# Neurospora crassa NCU08505 – DUF866 domain-containing protein

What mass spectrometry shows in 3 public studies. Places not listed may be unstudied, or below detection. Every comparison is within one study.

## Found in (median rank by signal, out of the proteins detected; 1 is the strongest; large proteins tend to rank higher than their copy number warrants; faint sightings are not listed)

- conidia: no. 1100 of 3600 (1 study)
- mycelium: no. 1400 of 3600 (1 study)
- cultured cells: no. 1400 of 3200 (2 studies, 1300 to 1600)